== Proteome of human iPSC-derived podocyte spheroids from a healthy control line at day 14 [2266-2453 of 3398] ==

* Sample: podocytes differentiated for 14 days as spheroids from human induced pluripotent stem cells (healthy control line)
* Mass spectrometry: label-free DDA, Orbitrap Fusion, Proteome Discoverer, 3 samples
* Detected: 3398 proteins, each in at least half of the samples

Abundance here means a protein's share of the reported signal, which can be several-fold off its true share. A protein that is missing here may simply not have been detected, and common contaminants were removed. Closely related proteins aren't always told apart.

{"rank": 2266, "gene": "AP3D1", "description": "AP-3 complex subunit delta-1", "abundance (ppm)": 17, "found_in": "3/3"}
{"rank": 2267, "gene": "TARBP2", "description": "RISC-loading complex subunit TARBP2", "abundance (ppm)": 17, "found_in": "3/3"}
{"rank": 2268, "gene": "ANKHD1", "description": "Ankyrin repeat and KH domain-containing protein 1", "abundance (ppm)": 17, "found_in": "3/3"}
{"rank": 2269, "gene": "ARIH1", "description": "E3 ubiquitin-protein ligase ARIH1", "abundance (ppm)": 17, "found_in": "3/3"}
{"rank": 2270, "gene": "MPZL1", "description": "Myelin protein zero-like protein 1", "abundance (ppm)": 17, "found_in": "3/3"}
{"rank": 2271, "gene": "COX6A1", "description": "Cytochrome c oxidase subunit 6A1, mitochondrial", "abundance (ppm)": 17, "found_in": "3/3"}
{"rank": 2272, "gene": "ARL1", "description": "ADP-ribosylation factor-like protein 1", "abundance (ppm)": 17, "found_in": "3/3"}
{"rank": 2273, "gene": "SNX12", "description": "Sorting nexin-12", "abundance (ppm)": 17, "found_in": "3/3"}
{"rank": 2274, "gene": "CHMP7", "description": "Charged multivesicular body protein 7", "abundance (ppm)": 17, "found_in": "3/3"}
{"rank": 2275, "gene": "LRWD1", "description": "Leucine-rich repeat and WD repeat-containing protein 1", "abundance (ppm)": 17, "found_in": "3/3"}
{"rank": 2276, "gene": "STRN", "description": "Striatin", "abundance (ppm)": 17, "found_in": "3/3"}
{"rank": 2277, "gene": "NEU1", "description": "Sialidase-1", "abundance (ppm)": 17, "found_in": "3/3"}
{"rank": 2278, "gene": "RFC1", "description": "Replication factor C subunit 1", "abundance (ppm)": 16, "found_in": "3/3"}
{"rank": 2279, "gene": "PPIC", "description": "Peptidyl-prolyl cis-trans isomerase C", "abundance (ppm)": 16, "found_in": "3/3"}
{"rank": 2280, "gene": "CAPG", "description": "Macrophage-capping protein", "abundance (ppm)": 16, "found_in": "3/3"}
{"rank": 2281, "gene": "PRKAG1", "description": "5'-AMP-activated protein kinase subunit gamma-1", "abundance (ppm)": 16, "found_in": "3/3"}
{"rank": 2282, "gene": "DNAJC17", "description": "DnaJ homolog subfamily C member 17", "abundance (ppm)": 16, "found_in": "3/3"}
{"rank": 2283, "gene": "ELAC2", "description": "Zinc phosphodiesterase ELAC protein 2", "abundance (ppm)": 16, "found_in": "3/3"}
{"rank": 2284, "gene": "EIF2AK2", "description": "Interferon-induced, double-stranded RNA-activated protein kinase", "abundance (ppm)": 16, "found_in": "3/3"}
{"rank": 2285, "gene": "WTAP", "description": "Pre-mRNA-splicing regulator WTAP", "abundance (ppm)": 16, "found_in": "3/3"}
{"rank": 2286, "gene": "TUBGCP2", "description": "Gamma-tubulin complex component 2", "abundance (ppm)": 16, "found_in": "3/3"}
{"rank": 2287, "gene": "TMEM245", "description": "Transmembrane protein 245", "abundance (ppm)": 16, "found_in": "3/3"}
{"rank": 2288, "gene": "DLGAP4", "description": "Disks large-associated protein 4", "abundance (ppm)": 16, "found_in": "3/3"}
{"rank": 2289, "gene": "ATPAF1", "description": "ATP synthase mitochondrial F1 complex assembly factor 1", "abundance (ppm)": 16, "found_in": "3/3"}
{"rank": 2290, "gene": "SNX27", "description": "Sorting nexin-27", "abundance (ppm)": 16, "found_in": "3/3"}
{"rank": 2291, "gene": "CAT", "description": "Catalase", "abundance (ppm)": 16, "found_in": "3/3"}
{"rank": 2292, "gene": "PTRH2", "description": "Peptidyl-tRNA hydrolase 2, mitochondrial", "abundance (ppm)": 16, "found_in": "3/3"}
{"rank": 2293, "gene": "GBA1", "description": "Lysosomal acid glucosylceramidase", "abundance (ppm)": 16, "found_in": "3/3"}
{"rank": 2294, "gene": "CDK5", "description": "Cyclin-dependent kinase 5", "abundance (ppm)": 16, "found_in": "3/3"}
{"rank": 2295, "gene": "LDB1", "description": "LIM domain-binding protein 1", "abundance (ppm)": 16, "found_in": "3/3"}
{"rank": 2296, "gene": "GTPBP4", "description": "GTP-binding protein 4", "abundance (ppm)": 16, "found_in": "3/3"}
{"rank": 2297, "gene": "DCTD", "description": "Deoxycytidylate deaminase", "abundance (ppm)": 16, "found_in": "3/3"}
{"rank": 2298, "gene": "LSM12", "description": "Protein LSM12", "abundance (ppm)": 16, "found_in": "3/3"}
{"rank": 2299, "gene": "ALG9", "description": "Alpha-1,2-mannosyltransferase ALG9", "abundance (ppm)": 16, "found_in": "3/3"}
{"rank": 2300, "gene": "PWP2", "description": "Periodic tryptophan protein 2 homolog", "abundance (ppm)": 16, "found_in": "3/3"}
{"rank": 2301, "gene": "SCD", "description": "Stearoyl-CoA desaturase", "abundance (ppm)": 16, "found_in": "3/3"}
{"rank": 2302, "gene": "PCM1", "description": "Pericentriolar material 1 protein", "abundance (ppm)": 16, "found_in": "3/3"}
{"rank": 2303, "gene": "PLPP3", "description": "Phospholipid phosphatase 3", "abundance (ppm)": 16, "found_in": "3/3"}
{"rank": 2304, "gene": "MAPRE2", "description": "Microtubule-associated protein RP/EB family member 2", "abundance (ppm)": 16, "found_in": "3/3"}
{"rank": 2305, "gene": "PRPF38A", "description": "Pre-mRNA-splicing factor 38A", "abundance (ppm)": 16, "found_in": "3/3"}
{"rank": 2306, "gene": "CTR9", "description": "RNA polymerase-associated protein CTR9 homolog", "abundance (ppm)": 16, "found_in": "3/3"}
{"rank": 2307, "gene": "THOC5", "description": "THO complex subunit 5", "abundance (ppm)": 16, "found_in": "3/3"}
{"rank": 2308, "gene": "TBL3", "description": "Transducin beta-like protein 3", "abundance (ppm)": 16, "found_in": "3/3"}
{"rank": 2309, "gene": "ACADSB", "description": "Short/branched chain specific acyl-CoA dehydrogenase, mitochondrial", "abundance (ppm)": 16, "found_in": "3/3"}
{"rank": 2310, "gene": "CLTB", "description": "Clathrin light chain B", "abundance (ppm)": 16, "found_in": "3/3"}
{"rank": 2311, "gene": "UTP15", "description": "U3 small nucleolar RNA-associated protein 15 homolog", "abundance (ppm)": 16, "found_in": "3/3"}
{"rank": 2312, "gene": "NADK2", "description": "NAD kinase 2, mitochondrial", "abundance (ppm)": 16, "found_in": "3/3"}
{"rank": 2313, "gene": "CBFB", "description": "Core-binding factor subunit beta", "abundance (ppm)": 16, "found_in": "3/3"}
{"rank": 2314, "gene": "BRK1", "description": "Protein BRICK1", "abundance (ppm)": 16, "found_in": "3/3"}
{"rank": 2315, "gene": "SMARCD2", "description": "SWI/SNF-related matrix-associated actin-dependent regulator of chromatin subfamily D member 2", "abundance (ppm)": 16, "found_in": "3/3"}
{"rank": 2316, "gene": "CDC34", "description": "Ubiquitin-conjugating enzyme E2 R1", "abundance (ppm)": 16, "found_in": "3/3"}
{"rank": 2317, "gene": "GNAQ", "description": "Guanine nucleotide-binding protein G(q) subunit alpha", "abundance (ppm)": 16, "found_in": "3/3"}
{"rank": 2318, "gene": "YY1", "description": "Transcriptional repressor protein YY1", "abundance (ppm)": 16, "found_in": "3/3"}
{"rank": 2319, "gene": "NHLRC2", "description": "NHL repeat-containing protein 2", "abundance (ppm)": 16, "found_in": "3/3"}
{"rank": 2320, "gene": "PPIG", "description": "Peptidyl-prolyl cis-trans isomerase G", "abundance (ppm)": 16, "found_in": "3/3"}
{"rank": 2321, "gene": "ARHGEF2", "description": "Rho guanine nucleotide exchange factor 2", "abundance (ppm)": 16, "found_in": "3/3"}
{"rank": 2322, "gene": "UBE2H", "description": "Ubiquitin-conjugating enzyme E2 H", "abundance (ppm)": 16, "found_in": "3/3"}
{"rank": 2323, "gene": "HDHD2", "description": "Haloacid dehalogenase-like hydrolase domain-containing protein 2", "abundance (ppm)": 16, "found_in": "3/3"}
{"rank": 2324, "gene": "OGA", "description": "Protein O-GlcNAcase", "abundance (ppm)": 16, "found_in": "3/3"}
{"rank": 2325, "gene": "NUDT3", "description": "Diphosphoinositol polyphosphate phosphohydrolase 1", "abundance (ppm)": 16, "found_in": "3/3"}
{"rank": 2326, "gene": "SFXN3", "description": "Sideroflexin-3", "abundance (ppm)": 15, "found_in": "3/3"}
{"rank": 2327, "gene": "SERPING1", "description": "Plasma protease C1 inhibitor", "abundance (ppm)": 15, "found_in": "3/3"}
{"rank": 2328, "gene": "UBR5", "description": "E3 ubiquitin-protein ligase UBR5", "abundance (ppm)": 15, "found_in": "3/3"}
{"rank": 2329, "gene": "UBA5", "description": "Ubiquitin-like modifier-activating enzyme 5", "abundance (ppm)": 15, "found_in": "3/3"}
{"rank": 2330, "gene": "SMAD4", "description": "Mothers against decapentaplegic homolog 4", "abundance (ppm)": 15, "found_in": "3/3"}
{"rank": 2331, "gene": "BOD1L1", "description": "Biorientation of chromosomes in cell division protein 1-like 1", "abundance (ppm)": 15, "found_in": "3/3"}
{"rank": 2332, "gene": "GYS1", "description": "Glycogen [starch] synthase, muscle", "abundance (ppm)": 15, "found_in": "3/3"}
{"rank": 2333, "gene": "HIP1", "description": "Huntingtin-interacting protein 1", "abundance (ppm)": 15, "found_in": "3/3"}
{"rank": 2334, "gene": "PPOX", "description": "Protoporphyrinogen oxidase", "abundance (ppm)": 15, "found_in": "3/3"}
{"rank": 2335, "gene": "LMAN2L", "description": "VIP36-like protein", "abundance (ppm)": 15, "found_in": "3/3"}
{"rank": 2336, "gene": "VPS28", "description": "Vacuolar protein sorting-associated protein 28 homolog", "abundance (ppm)": 15, "found_in": "3/3"}
{"rank": 2337, "gene": "CRNKL1", "description": "Crooked neck-like protein 1", "abundance (ppm)": 15, "found_in": "3/3"}
{"rank": 2338, "gene": "SLK", "description": "STE20-like serine/threonine-protein kinase", "abundance (ppm)": 15, "found_in": "3/3"}
{"rank": 2339, "gene": "MIA3", "description": "Transport and Golgi organization protein 1 homolog", "abundance (ppm)": 15, "found_in": "3/3"}
{"rank": 2340, "gene": "HIKESHI", "description": "Protein Hikeshi", "abundance (ppm)": 15, "found_in": "3/3"}
{"rank": 2341, "gene": "NCALD", "description": "Neurocalcin-delta", "abundance (ppm)": 15, "found_in": "3/3"}
{"rank": 2342, "gene": "VPS26B", "description": "Vacuolar protein sorting-associated protein 26B", "abundance (ppm)": 15, "found_in": "3/3"}
{"rank": 2343, "gene": "DHRS7B", "description": "Dehydrogenase/reductase SDR family member 7B", "abundance (ppm)": 15, "found_in": "3/3"}
{"rank": 2344, "gene": "MCCC1", "description": "Methylcrotonoyl-CoA carboxylase subunit alpha, mitochondrial", "abundance (ppm)": 15, "found_in": "3/3"}
{"rank": 2345, "gene": "GALNT1", "description": "Polypeptide N-acetylgalactosaminyltransferase 1", "abundance (ppm)": 15, "found_in": "3/3"}
{"rank": 2346, "gene": "CTDSPL2", "description": "CTD small phosphatase-like protein 2", "abundance (ppm)": 15, "found_in": "3/3"}
{"rank": 2347, "gene": "LEO1", "description": "RNA polymerase-associated protein LEO1", "abundance (ppm)": 15, "found_in": "3/3"}
{"rank": 2348, "gene": "DPF2", "description": "Zinc finger protein ubi-d4", "abundance (ppm)": 15, "found_in": "3/3"}
{"rank": 2349, "gene": "NUBP2", "description": "Cytosolic Fe-S cluster assembly factor NUBP2", "abundance (ppm)": 15, "found_in": "3/3"}
{"rank": 2350, "gene": "PDXK", "description": "Pyridoxal kinase", "abundance (ppm)": 15, "found_in": "3/3"}
{"rank": 2351, "gene": "PLBD2", "description": "Putative phospholipase B-like 2", "abundance (ppm)": 15, "found_in": "3/3"}
{"rank": 2352, "gene": "MAP2K4", "description": "Dual specificity mitogen-activated protein kinase kinase 4", "abundance (ppm)": 15, "found_in": "3/3"}
{"rank": 2353, "gene": "PIGK", "description": "GPI-anchor transamidase", "abundance (ppm)": 15, "found_in": "3/3"}
{"rank": 2354, "gene": "STUB1", "description": "E3 ubiquitin-protein ligase CHIP", "abundance (ppm)": 15, "found_in": "3/3"}
{"rank": 2355, "gene": "OSBPL8", "description": "Oxysterol-binding protein-related protein 8", "abundance (ppm)": 15, "found_in": "3/3"}
{"rank": 2356, "gene": "PUDP", "description": "Pseudouridine-5'-phosphatase", "abundance (ppm)": 15, "found_in": "3/3"}
{"rank": 2357, "gene": "PPT2", "description": "Lysosomal thioesterase PPT2", "abundance (ppm)": 15, "found_in": "3/3"}
{"rank": 2358, "gene": "PIGS", "description": "GPI-anchor transamidase component PIGS", "abundance (ppm)": 15, "found_in": "3/3"}
{"rank": 2359, "gene": "SIRT3", "description": "NAD-dependent protein deacetylase sirtuin-3, mitochondrial", "abundance (ppm)": 15, "found_in": "3/3"}
{"rank": 2360, "gene": "AAMDC", "description": "Mth938 domain-containing protein", "abundance (ppm)": 15, "found_in": "3/3"}
{"rank": 2361, "gene": "SH3BP1", "description": "SH3 domain-binding protein 1", "abundance (ppm)": 15, "found_in": "3/3"}
{"rank": 2362, "gene": "UBE2S", "description": "Ubiquitin-conjugating enzyme E2 S", "abundance (ppm)": 15, "found_in": "3/3"}
{"rank": 2363, "gene": "FAHD1", "description": "Oxaloacetate tautomerase FAHD1, mitochondrial", "abundance (ppm)": 15, "found_in": "3/3"}
{"rank": 2364, "gene": "DCTN4", "description": "Dynactin subunit 4", "abundance (ppm)": 15, "found_in": "3/3"}
{"rank": 2365, "gene": "WRNIP1", "description": "ATPase WRNIP1", "abundance (ppm)": 15, "found_in": "3/3"}
{"rank": 2366, "gene": "NUDT16", "description": "U8 snoRNA-decapping enzyme", "abundance (ppm)": 15, "found_in": "3/3"}
{"rank": 2367, "gene": "PKNOX1", "description": "Homeobox protein PKNOX1", "abundance (ppm)": 15, "found_in": "2/3"}
{"rank": 2368, "gene": "MEIS2", "description": "Homeobox protein Meis2", "abundance (ppm)": 15, "found_in": "3/3"}
{"rank": 2369, "gene": "MRFAP1", "description": "MORF4 family-associated protein 1", "abundance (ppm)": 15, "found_in": "3/3"}
{"rank": 2370, "gene": "VPS45", "description": "Vacuolar protein sorting-associated protein 45", "abundance (ppm)": 15, "found_in": "3/3"}
{"rank": 2371, "gene": "GOLT1B", "description": "Vesicle transport protein GOT1B", "abundance (ppm)": 15, "found_in": "3/3"}
{"rank": 2372, "gene": "HYPK", "description": "Huntingtin-interacting protein K", "abundance (ppm)": 14, "found_in": "3/3"}
{"rank": 2373, "gene": "TAB1", "description": "TGF-beta-activated kinase 1 and MAP3K7-binding protein 1", "abundance (ppm)": 14, "found_in": "3/3"}
{"rank": 2374, "gene": "NDUFAF4", "description": "NADH dehydrogenase [ubiquinone] 1 alpha subcomplex assembly factor 4", "abundance (ppm)": 14, "found_in": "3/3"}
{"rank": 2375, "gene": "INTS5", "description": "Integrator complex subunit 5", "abundance (ppm)": 14, "found_in": "3/3"}
{"rank": 2376, "gene": "COL5A2", "description": "Collagen alpha-2(V) chain", "abundance (ppm)": 14, "found_in": "3/3"}
{"rank": 2377, "gene": "ZMIZ1", "description": "Zinc finger MIZ domain-containing protein 1", "abundance (ppm)": 14, "found_in": "3/3"}
{"rank": 2378, "gene": "SLC44A2", "description": "Choline transporter-like protein 2", "abundance (ppm)": 14, "found_in": "3/3"}
{"rank": 2379, "gene": "SLC7A5", "description": "Large neutral amino acids transporter small subunit 1", "abundance (ppm)": 14, "found_in": "3/3"}
{"rank": 2380, "gene": "NR2F1", "description": "COUP transcription factor 1", "abundance (ppm)": 14, "found_in": "3/3"}
{"rank": 2381, "gene": "RPRD2", "description": "Regulation of nuclear pre-mRNA domain-containing protein 2", "abundance (ppm)": 14, "found_in": "3/3"}
{"rank": 2382, "gene": "ATP6V1C1", "description": "V-type proton ATPase subunit C 1", "abundance (ppm)": 14, "found_in": "3/3"}
{"rank": 2383, "gene": "DHX36", "description": "ATP-dependent DNA/RNA helicase DHX36", "abundance (ppm)": 14, "found_in": "3/3"}
{"rank": 2384, "gene": "ARID3A", "description": "AT-rich interactive domain-containing protein 3A", "abundance (ppm)": 14, "found_in": "3/3"}
{"rank": 2385, "gene": "SPR", "description": "Sepiapterin reductase", "abundance (ppm)": 14, "found_in": "3/3"}
{"rank": 2386, "gene": "CUL5", "description": "Cullin-5", "abundance (ppm)": 14, "found_in": "3/3"}
{"rank": 2387, "gene": "UTP20", "description": "Small subunit processome component 20 homolog", "abundance (ppm)": 14, "found_in": "3/3"}
{"rank": 2388, "gene": "EHMT2", "description": "Histone-lysine N-methyltransferase EHMT2", "abundance (ppm)": 14, "found_in": "3/3"}
{"rank": 2389, "gene": "GMPPA", "description": "Mannose-1-phosphate guanylyltransferase regulatory subunit alpha", "abundance (ppm)": 14, "found_in": "3/3"}
{"rank": 2390, "gene": "PTP4A2", "description": "Protein tyrosine phosphatase type IVA 2", "abundance (ppm)": 14, "found_in": "3/3"}
{"rank": 2391, "gene": "KCTD15", "description": "BTB/POZ domain-containing protein KCTD15", "abundance (ppm)": 14, "found_in": "3/3"}
{"rank": 2392, "gene": "BYSL", "description": "Bystin", "abundance (ppm)": 14, "found_in": "3/3"}
{"rank": 2393, "gene": "NIT1", "description": "Deaminated glutathione amidase", "abundance (ppm)": 14, "found_in": "3/3"}
{"rank": 2394, "gene": "LRATD2", "description": "Protein LRATD2", "abundance (ppm)": 14, "found_in": "3/3"}
{"rank": 2395, "gene": "PPP3R1", "description": "Calcineurin subunit B type 1", "abundance (ppm)": 14, "found_in": "3/3"}
{"rank": 2396, "gene": "FKBP5", "description": "Peptidyl-prolyl cis-trans isomerase FKBP5", "abundance (ppm)": 14, "found_in": "3/3"}
{"rank": 2397, "gene": "WDR48", "description": "WD repeat-containing protein 48", "abundance (ppm)": 14, "found_in": "3/3"}
{"rank": 2398, "gene": "SEC24A", "description": "Protein transport protein Sec24A", "abundance (ppm)": 14, "found_in": "3/3"}
{"rank": 2399, "gene": "PRKACA", "description": "cAMP-dependent protein kinase catalytic subunit alpha", "abundance (ppm)": 14, "found_in": "3/3"}
{"rank": 2400, "gene": "GNA11", "description": "Guanine nucleotide-binding protein subunit alpha-11", "abundance (ppm)": 14, "found_in": "3/3"}
{"rank": 2401, "gene": "TTC1", "description": "Tetratricopeptide repeat protein 1", "abundance (ppm)": 14, "found_in": "3/3"}
{"rank": 2402, "gene": "RPF2", "description": "Ribosome production factor 2 homolog", "abundance (ppm)": 14, "found_in": "3/3"}
{"rank": 2403, "gene": "MRPL9", "description": "Large ribosomal subunit protein bL9m", "abundance (ppm)": 14, "found_in": "3/3"}
{"rank": 2404, "gene": "SCAMP3", "description": "Secretory carrier-associated membrane protein 3", "abundance (ppm)": 14, "found_in": "3/3"}
{"rank": 2405, "gene": "PIP4K2B", "description": "Phosphatidylinositol 5-phosphate 4-kinase type-2 beta", "abundance (ppm)": 14, "found_in": "3/3"}
{"rank": 2406, "gene": "CNOT2", "description": "CCR4-NOT transcription complex subunit 2", "abundance (ppm)": 14, "found_in": "3/3"}
{"rank": 2407, "gene": "H3-7", "description": "Histone H3-7", "abundance (ppm)": 14, "found_in": "3/3"}
{"rank": 2408, "gene": "ROR2", "description": "Tyrosine-protein kinase transmembrane receptor ROR2", "abundance (ppm)": 14, "found_in": "3/3"}
{"rank": 2409, "gene": "UTP14A", "description": "U3 small nucleolar RNA-associated protein 14 homolog A", "abundance (ppm)": 14, "found_in": "3/3"}
{"rank": 2410, "gene": "POLA2", "description": "DNA polymerase alpha subunit B", "abundance (ppm)": 14, "found_in": "3/3"}
{"rank": 2411, "gene": "PYCR3", "description": "Pyrroline-5-carboxylate reductase 3", "abundance (ppm)": 14, "found_in": "3/3"}
{"rank": 2412, "gene": "RBBP9", "description": "Serine hydrolase RBBP9", "abundance (ppm)": 13, "found_in": "3/3"}
{"rank": 2413, "gene": "TMED5", "description": "Transmembrane emp24 domain-containing protein 5", "abundance (ppm)": 13, "found_in": "3/3"}
{"rank": 2414, "gene": "GATAD2B", "description": "Transcriptional repressor p66-beta", "abundance (ppm)": 13, "found_in": "3/3"}
{"rank": 2415, "gene": "PARD6B", "description": "Partitioning defective 6 homolog beta", "abundance (ppm)": 13, "found_in": "3/3"}
{"rank": 2416, "gene": "COMMD2", "description": "COMM domain-containing protein 2", "abundance (ppm)": 13, "found_in": "3/3"}
{"rank": 2417, "gene": "GLMN", "description": "Glomulin", "abundance (ppm)": 13, "found_in": "3/3"}
{"rank": 2418, "gene": "DNAJA3", "description": "DnaJ homolog subfamily A member 3, mitochondrial", "abundance (ppm)": 13, "found_in": "3/3"}
{"rank": 2419, "gene": "SELENOF", "description": "Selenoprotein F", "abundance (ppm)": 13, "found_in": "3/3"}
{"rank": 2420, "gene": "SNTB2", "description": "Beta-2-syntrophin", "abundance (ppm)": 13, "found_in": "3/3"}
{"rank": 2421, "gene": "IRF2BP1", "description": "Interferon regulatory factor 2-binding protein 1", "abundance (ppm)": 13, "found_in": "3/3"}
{"rank": 2422, "gene": "TRMT1", "description": "tRNA (guanine(26)-N(2))-dimethyltransferase", "abundance (ppm)": 13, "found_in": "3/3"}
{"rank": 2423, "gene": "EMG1", "description": "Ribosomal RNA small subunit methyltransferase NEP1", "abundance (ppm)": 13, "found_in": "3/3"}
{"rank": 2424, "gene": "LGALS3BP", "description": "Galectin-3-binding protein", "abundance (ppm)": 13, "found_in": "3/3"}
{"rank": 2425, "gene": "FLYWCH2", "description": "FLYWCH family member 2", "abundance (ppm)": 13, "found_in": "3/3"}
{"rank": 2426, "gene": "WDHD1", "description": "WD repeat and HMG-box DNA-binding protein 1", "abundance (ppm)": 13, "found_in": "3/3"}
{"rank": 2427, "gene": "UBAC2", "description": "Ubiquitin-associated domain-containing protein 2", "abundance (ppm)": 13, "found_in": "3/3"}
{"rank": 2428, "gene": "KYAT3", "description": "Kynurenine--oxoglutarate transaminase 3", "abundance (ppm)": 13, "found_in": "3/3"}
{"rank": 2429, "gene": "NFU1", "description": "NFU1 iron-sulfur cluster scaffold homolog, mitochondrial", "abundance (ppm)": 13, "found_in": "3/3"}
{"rank": 2430, "gene": "TBL1XR1", "description": "F-box-like/WD repeat-containing protein TBL1XR1", "abundance (ppm)": 13, "found_in": "3/3"}
{"rank": 2431, "gene": "NDUFA6", "description": "NADH dehydrogenase [ubiquinone] 1 alpha subcomplex subunit 6", "abundance (ppm)": 13, "found_in": "3/3"}
{"rank": 2432, "gene": "MYRF", "description": "Myelin regulatory factor", "abundance (ppm)": 13, "found_in": "3/3"}
{"rank": 2433, "gene": "PHF14", "description": "PHD finger protein 14", "abundance (ppm)": 13, "found_in": "3/3"}
{"rank": 2434, "gene": "DHX16", "description": "Pre-mRNA-splicing factor ATP-dependent RNA helicase DHX16", "abundance (ppm)": 13, "found_in": "3/3"}
{"rank": 2435, "gene": "PCBP3", "description": "Poly(rC)-binding protein 3", "abundance (ppm)": 13, "found_in": "3/3"}
{"rank": 2436, "gene": "NDUFB9", "description": "NADH dehydrogenase [ubiquinone] 1 beta subcomplex subunit 9", "abundance (ppm)": 13, "found_in": "2/3"}
{"rank": 2437, "gene": "MLST8", "description": "Target of rapamycin complex subunit LST8", "abundance (ppm)": 13, "found_in": "3/3"}
{"rank": 2438, "gene": "PTGR3", "description": "Prostaglandin reductase 3", "abundance (ppm)": 13, "found_in": "3/3"}
{"rank": 2439, "gene": "GTF2F2", "description": "General transcription factor IIF subunit 2", "abundance (ppm)": 13, "found_in": "3/3"}
{"rank": 2440, "gene": "KRAS", "description": "GTPase KRas", "abundance (ppm)": 13, "found_in": "3/3"}
{"rank": 2441, "gene": "PAPOLA", "description": "Poly(A) polymerase alpha", "abundance (ppm)": 13, "found_in": "3/3"}
{"rank": 2442, "gene": "PITPNA", "description": "Phosphatidylinositol transfer protein alpha isoform", "abundance (ppm)": 13, "found_in": "3/3"}
{"rank": 2443, "gene": "RPE", "description": "Ribulose-phosphate 3-epimerase", "abundance (ppm)": 13, "found_in": "3/3"}
{"rank": 2444, "gene": "RBBP5", "description": "Retinoblastoma-binding protein 5", "abundance (ppm)": 13, "found_in": "3/3"}
{"rank": 2445, "gene": "ISY1", "description": "Pre-mRNA-splicing factor ISY1 homolog", "abundance (ppm)": 13, "found_in": "3/3"}
{"rank": 2446, "gene": "MPDZ", "description": "Multiple PDZ domain protein", "abundance (ppm)": 13, "found_in": "3/3"}
{"rank": 2447, "gene": "ISG15", "description": "Ubiquitin-like protein ISG15", "abundance (ppm)": 13, "found_in": "3/3"}
{"rank": 2448, "gene": "NELFE", "description": "Negative elongation factor E", "abundance (ppm)": 13, "found_in": "3/3"}
{"rank": 2449, "gene": "LNPEP", "description": "Leucyl-cystinyl aminopeptidase", "abundance (ppm)": 13, "found_in": "3/3"}
{"rank": 2450, "gene": "SLC25A10", "description": "Mitochondrial dicarboxylate carrier", "abundance (ppm)": 13, "found_in": "3/3"}
{"rank": 2451, "gene": "CORO7", "description": "Coronin-7", "abundance (ppm)": 13, "found_in": "3/3"}
{"rank": 2452, "gene": "DNPEP", "description": "Aspartyl aminopeptidase", "abundance (ppm)": 13, "found_in": "3/3"}
{"rank": 2453, "gene": "MRPL55", "description": "Large ribosomal subunit protein mL55", "abundance (ppm)": 13, "found_in": "3/3"}